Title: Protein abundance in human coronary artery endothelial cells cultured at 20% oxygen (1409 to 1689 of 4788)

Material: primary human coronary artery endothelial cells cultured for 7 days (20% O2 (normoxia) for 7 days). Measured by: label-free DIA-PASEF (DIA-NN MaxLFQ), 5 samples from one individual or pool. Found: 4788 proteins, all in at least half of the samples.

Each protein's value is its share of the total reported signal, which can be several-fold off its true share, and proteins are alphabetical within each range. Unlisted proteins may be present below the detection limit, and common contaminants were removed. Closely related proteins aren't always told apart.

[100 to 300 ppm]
ABRACL – Costars family protein ABRACL
ACADM – Medium-chain specific acyl-CoA dehydrogenase, mitochondrial
ADAR – Double-stranded RNA-specific adenosine deaminase
ARPP19 – cAMP-regulated phosphoprotein 19
ATG3 – Ubiquitin-like-conjugating enzyme ATG3
ATOX1 – Copper transport protein ATOX1
ATP5MK – ATP synthase F(0) complex subunit k, mitochondrial
BCAT2 – Branched-chain-amino-acid aminotransferase, mitochondrial
BPGM – Bisphosphoglycerate mutase
CCN2 – CCN family member 2
COPS4 – COP9 signalosome complex subunit 4
COX5A – Cytochrome c oxidase subunit 5A, mitochondrial
COX6B1 – Cytochrome c oxidase subunit 6B1
CSTF2/CSTF2T – Cleavage stimulation factor subunit 2
CTSA – Lysosomal protective protein
DOCK9 – Dedicator of cytokinesis protein 9
DPM1 – Dolichol-phosphate mannosyltransferase subunit 1
DRG1 – Developmentally-regulated GTP-binding protein 1
DYNC1LI1 – Cytoplasmic dynein 1 light intermediate chain 1
ECH1 – Delta(3,5)-Delta(2,4)-dienoyl-CoA isomerase, mitochondrial
EIF3D – Eukaryotic translation initiation factor 3 subunit D
FAM120A – Constitutive coactivator of PPAR-gamma-like protein 1
GLS – Glutaminase kidney isoform, mitochondrial
HEATR6 – HEAT repeat-containing protein 6
HNRNPUL1 – Heterogeneous nuclear ribonucleoprotein U-like protein 1
HSP90AB4P – Putative heat shock protein HSP 90-beta 4
LSM7 – U6 snRNA-associated Sm-like protein LSm7
MAGOH/MAGOHB – Protein mago nashi homolog
MAPRE2 – Microtubule-associated protein RP/EB family member 2
MFSD10 – Major facilitator superfamily domain-containing protein 10
MTPN – Myotrophin
MYO1D – Unconventional myosin-Id
MYO5A – Unconventional myosin-Va
NAXE – NAD(P)H-hydrate epimerase
NDUFB10 – NADH dehydrogenase [ubiquinone] 1 beta subcomplex subunit 10
NDUFB3 – NADH dehydrogenase [ubiquinone] 1 beta subcomplex subunit 3
NDUFS2 – NADH dehydrogenase [ubiquinone] iron-sulfur protein 2, mitochondrial
NID1 – Nidogen-1
NOLC1 – Nucleolar and coiled-body phosphoprotein 1
NOP2 – 28S rRNA (cytosine(4447)-C(5))-methyltransferase
NOSIP – Nitric oxide synthase-interacting protein
NPLOC4 – Nuclear protein localization protein 4 homolog
NUDT4 – Diphosphoinositol polyphosphate phosphohydrolase 2
NUMB – Protein numb homolog
PCBD1 – Pterin-4-alpha-carbinolamine dehydratase
PDCD10 – Programmed cell death protein 10
PFDN5 – Prefoldin subunit 5
PGAM5 – Serine/threonine-protein phosphatase PGAM5, mitochondrial
PGM2L1 – Glucose 1,6-bisphosphate synthase
PICALM – Phosphatidylinositol-binding clathrin assembly protein
PIK3C3 – Phosphatidylinositol 3-kinase catalytic subunit type 3
PLAA – Phospholipase A-2-activating protein
PPP1R18 – Phostensin
PPP1R7 – Protein phosphatase 1 regulatory subunit 7
PSMD9 – 26S proteasome non-ATPase regulatory subunit 9
PTPN1 – Tyrosine-protein phosphatase non-receptor type 1
PTRH2 – Peptidyl-tRNA hydrolase 2, mitochondrial
PYCR2 – Pyrroline-5-carboxylate reductase 2
QKI – KH domain-containing RNA-binding protein QKI
RBM39 – RNA-binding protein 39
RBM4 – RNA-binding protein 4
RBM8A – RNA-binding protein 8A
RPE – Ribulose-phosphate 3-epimerase
SAFB – Scaffold attachment factor B1
SERPINB8 – Serpin B8
SF3A1 – Splicing factor 3A subunit 1
SLC25A1 – Tricarboxylate transport protein, mitochondrial
SLC30A7 – Zinc transporter 7
SMU1 – WD40 repeat-containing protein SMU1
SOD2 – Superoxide dismutase [Mn], mitochondrial
SUCLG2 – Succinate--CoA ligase [GDP-forming] subunit beta, mitochondrial
SULT1B1 – Sulfotransferase 1B1
TFRC – Transferrin receptor protein 1
THRAP3 – Thyroid hormone receptor-associated protein 3
TMEM33 – Transmembrane protein 33
TOMM40 – Mitochondrial import receptor subunit TOM40 homolog
TRA2A – Transformer-2 protein homolog alpha
TST – Thiosulfate sulfurtransferase
TXNDC9 – Thioredoxin domain-containing protein 9
YKT6 – Synaptobrevin homolog YKT6

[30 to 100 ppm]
ABCF1 – ATP-binding cassette sub-family F member 1
ACAT2 – Acetyl-CoA acetyltransferase, cytosolic
ACIN1 – Apoptotic chromatin condensation inducer in the nucleus
ACO1 – Cytoplasmic aconitate hydratase
ACTL6A – Actin-like protein 6A
AGA – N(4)-(beta-N-acetylglucosaminyl)-L-asparaginase
AIP – AH receptor-interacting protein
ALDH16A1 – Aldehyde dehydrogenase family 16 member A1
ALDH1B1 – Aldehyde dehydrogenase X, mitochondrial
AP1G1 – AP-1 complex subunit gamma-1
AP3D1 – AP-3 complex subunit delta-1
APOL2 – Apolipoprotein L2
APP – Amyloid-beta precursor protein
ARF5 – ADP-ribosylation factor 5
ARL2 – ADP-ribosylation factor-like protein 2
ASPH – Aspartyl/asparaginyl beta-hydroxylase
ATP6V1G1 – V-type proton ATPase subunit G 1
ATP6V1H – V-type proton ATPase subunit H
BCAR1 – Breast cancer anti-estrogen resistance protein 1
BRK1 – Protein BRICK1
C11orf68 – UPF0696 protein C11orf68
C3 – Complement C3
CAB39 – Calcium-binding protein 39
CAMK2D – Calcium/calmodulin-dependent protein kinase type II subunit delta
CARHSP1 – Calcium-regulated heat-stable protein 1
CARM1 – Histone-arginine methyltransferase CARM1
CEP170 – Centrosomal protein of 170 kDa
CFAP20 – Cilia- and flagella-associated protein 20
CHMP6 – Charged multivesicular body protein 6
CMC1 – COX assembly mitochondrial protein homolog
CNP – 2',3'-cyclic-nucleotide 3'-phosphodiesterase
COPS2 – COP9 signalosome complex subunit 2
COPS6 – COP9 signalosome complex subunit 6
CORO7 – Coronin-7
COX20 – Cytochrome c oxidase assembly protein COX20, mitochondrial
CSNK1A1 – Casein kinase I isoform alpha
DAB2 – Disabled homolog 2
DDX18 – ATP-dependent RNA helicase DDX18
DDX23 – Probable ATP-dependent RNA helicase DDX23
DDX42 – ATP-dependent RNA helicase DDX42
DDX46 – Probable ATP-dependent RNA helicase DDX46
DEGS1 – Sphingolipid delta(4)-desaturase DES1
DEK – Protein DEK
DHCR7 – 7-dehydrocholesterol reductase
DHRS7 – Dehydrogenase/reductase SDR family member 7
DNASE1L1 – Deoxyribonuclease-1-like 1
DR1 – Protein Dr1
DYNLT1 – Dynein light chain Tctex-type 1
ECPAS – Proteasome adapter and scaffold protein ECM29
EIF3J – Eukaryotic translation initiation factor 3 subunit J
ERAP1 – Endoplasmic reticulum aminopeptidase 1
FAHD2A – Oxaloacetate tautomerase FAHD2A, mitochondrial
FAM114A1 – Protein NOXP20
FDXR – NADPH:adrenodoxin oxidoreductase, mitochondrial
FKBP11 – Peptidyl-prolyl cis-trans isomerase FKBP11
FLOT1 – Flotillin-1
FXR1 – RNA-binding protein FXR1
GLIPR2 – Golgi-associated plant pathogenesis-related protein 1
GMFB – Glia maturation factor beta
GMPPA – Mannose-1-phosphate guanylyltransferase regulatory subunit alpha
GMPS – GMP synthase [glutamine-hydrolyzing]
GNA11 – Guanine nucleotide-binding protein subunit alpha-11
GNAS – Guanine nucleotide-binding protein G(s) subunit alpha isoforms short
GNG11 – Guanine nucleotide-binding protein G(I)/G(S)/G(O) subunit gamma-11
GOLT1B – Vesicle transport protein GOT1B
GPD2 – Glycerol-3-phosphate dehydrogenase, mitochondrial
GPS1 – COP9 signalosome complex subunit 1
HAGH – Hydroxyacylglutathione hydrolase, mitochondrial
HIGD1A – HIG1 domain family member 1A, mitochondrial
HIP1R – Huntingtin-interacting protein 1-related protein
HMCN1 – Hemicentin-1
HMGCL – Hydroxymethylglutaryl-CoA lyase, mitochondrial
HTRA1 – Serine protease HTRA1
HUWE1 – E3 ubiquitin-protein ligase HUWE1
IARS2 – Isoleucine--tRNA ligase, mitochondrial
IGF2R – Cation-independent mannose-6-phosphate receptor
ILVBL – 2-hydroxyacyl-CoA lyase 2
INPP5F – Phosphatidylinositide phosphatase SAC2
IST1 – IST1 homolog
ISYNA1 – Inositol-3-phosphate synthase 1
ITGA3 – Integrin alpha-3
KPNA2 – Importin subunit alpha-1
LBR – Delta(14)-sterol reductase LBR
LOXL2 – Lysyl oxidase homolog 2
LSM4 – U6 snRNA-associated Sm-like protein LSm4
LUZP1 – Leucine zipper protein 1
LXN – Latexin
MAGT1 – Dolichyl-diphosphooligosaccharide--protein glycosyltransferase subunit MAGT1
MAP1LC3B2/MAP1LC3B – Microtubule-associated protein 1 light chain 3 beta 2
MAP2K1 – Dual specificity mitogen-activated protein kinase kinase 1
MAP7D1 – MAP7 domain-containing protein 1
MOB1B/MOB1A – MOB kinase activator 1B
MRPL37 – Large ribosomal subunit protein mL37
MRPL39 – Large ribosomal subunit protein mL39
MRPL40 – Large ribosomal subunit protein mL40
MRPL41 – Large ribosomal subunit protein mL41
MRPL9 – Large ribosomal subunit protein bL9m
MRTO4 – mRNA turnover protein 4 homolog
MVB12A – Multivesicular body subunit 12A
MYBBP1A – Myb-binding protein 1A
NAA10 – N-alpha-acetyltransferase 10
NAA50 – N-alpha-acetyltransferase 50
NAE1 – NEDD8-activating enzyme E1 regulatory subunit
NAPRT – Nicotinate phosphoribosyltransferase
NAT10 – RNA cytidine acetyltransferase
NDRG1 – Protein NDRG1
NDUFA2 – NADH dehydrogenase [ubiquinone] 1 alpha subcomplex subunit 2
NDUFA6 – NADH dehydrogenase [ubiquinone] 1 alpha subcomplex subunit 6
NDUFAB1 – Acyl carrier protein, mitochondrial
NDUFB5 – NADH dehydrogenase [ubiquinone] 1 beta subcomplex subunit 5, mitochondrial
NDUFB8 – NADH dehydrogenase [ubiquinone] 1 beta subcomplex subunit 8, mitochondrial
NIPSNAP2 – Protein NipSnap homolog 2
NOVA1/NOVA2 – RNA-binding protein Nova-1
NSF – Vesicle-fusing ATPase
NUP153 – Nuclear pore complex protein Nup153
NUP205 – Nuclear pore complex protein Nup205
NUP214 – Nuclear pore complex protein Nup214
NUP50 – Nuclear pore complex protein Nup50
NUP62 – Nuclear pore glycoprotein p62
OGDH – 2-oxoglutarate dehydrogenase complex component E1
OPTN – Optineurin
OXSR1 – Serine/threonine-protein kinase OSR1
PCDH1 – Protocadherin-1
PDCD6 – Programmed cell death protein 6
PEF1 – Peflin
PIN4 – Peptidyl-prolyl cis-trans isomerase NIMA-interacting 4
PIPSL/PSMD4 – Putative PIP5K1A and PSMD4-like protein
PLXND1 – Plexin-D1
POFUT1 – GDP-fucose protein O-fucosyltransferase 1
POLR2H – DNA-directed RNA polymerases I, II, and III subunit RPABC3
PPIC – Peptidyl-prolyl cis-trans isomerase C
PPID – Peptidyl-prolyl cis-trans isomerase D
PPM1F – Protein phosphatase 1F
PPP2CA – Serine/threonine-protein phosphatase 2A catalytic subunit alpha isoform
PPP2R5D – Serine/threonine-protein phosphatase 2A 56 kDa regulatory subunit delta isoform
PPP5C – Serine/threonine-protein phosphatase 5
PRAF2 – PRA1 family protein 2
PREP – Prolyl endopeptidase
PRKAA1 – 5'-AMP-activated protein kinase catalytic subunit alpha-1
PRKAR2B – cAMP-dependent protein kinase type II-beta regulatory subunit
PRPF6 – Pre-mRNA-processing factor 6
PTPA – Serine/threonine-protein phosphatase 2A activator
PTTG1IP – Pituitary tumor-transforming gene 1 protein-interacting protein
PTX3 – Pentraxin-related protein PTX3
PWP1 – Periodic tryptophan protein 1 homolog
PYGL – Glycogen phosphorylase, liver form
RAB13 – Ras-related protein Rab-13
RAB21 – Ras-related protein Rab-21
RAB8B – Ras-related protein Rab-8B
RAI14 – Ankycorbin
RHOG – Rho-related GTP-binding protein RhoG
RPA1 – Replication protein A 70 kDa DNA-binding subunit
RTCA – RNA 3'-terminal phosphate cyclase
SDHB – Succinate dehydrogenase [ubiquinone] iron-sulfur subunit, mitochondrial
SEC24B – Protein transport protein Sec24B
SEC62 – Translocation protein SEC62
SEPTIN9 – Septin-9
SERPINB1 – Leukocyte elastase inhibitor
SF3A2 – Splicing factor 3A subunit 2
SF3B5 – Splicing factor 3B subunit 5
SF3B6 – Splicing factor 3B subunit 6
SLK – STE20-like serine/threonine-protein kinase
SMPD1 – Sphingomyelin phosphodiesterase
SNRPB2 – U2 small nuclear ribonucleoprotein B''
SNRPF – Small nuclear ribonucleoprotein F
SNW1 – SNW domain-containing protein 1
SNX9 – Sorting nexin-9
SRP19 – Signal recognition particle 19 kDa protein
SRP54 – Signal recognition particle subunit SRP54
SRP72 – Signal recognition particle subunit SRP72
SRPRA – Signal recognition particle receptor subunit alpha
SRSF11 – Serine/arginine-rich splicing factor 11
SSRP1 – FACT complex subunit SSRP1
STAT3 – Signal transducer and activator of transcription 3
STAU1 – Double-stranded RNA-binding protein Staufen homolog 1
STX7 – Syntaxin-7
SUMF2 – Inactive C-alpha-formylglycine-generating enzyme 2
SYNPO – Synaptopodin
TAF15 – TATA-binding protein-associated factor 2N
TFAM – Transcription factor A, mitochondrial
TGFBI – Transforming growth factor-beta-induced protein ig-h3
THUMPD1 – THUMP domain-containing protein 1
TIAL1 – Nucleolysin TIAR
TIMM50 – Mitochondrial import inner membrane translocase subunit TIM50
TIMM9 – Mitochondrial import inner membrane translocase subunit Tim9
TJP1 – Tight junction protein 1
TMEM205 – Transmembrane protein 205
TNKS1BP1 – 182 kDa tankyrase-1-binding protein
TOLLIP – Toll-interacting protein
TSFM – Elongation factor Ts, mitochondrial
TSN – Translin
UBA6 – Ubiquitin-like modifier-activating enzyme 6
UBXN4 – UBX domain-containing protein 4
UCHL5 – Ubiquitin carboxyl-terminal hydrolase isozyme L5
UPF1 – Regulator of nonsense transcripts 1
USP9X – Ubiquitin carboxyl-terminal hydrolase 9X
VAPB – Vesicle-associated membrane protein-associated protein B/C
WDR77 – Methylosome protein WDR77
YIPF5 – Protein YIPF5
ZC3HAV1 – Zinc finger CCCH-type antiviral protein 1
ZNF207 – BUB3-interacting and GLEBS motif-containing protein ZNF207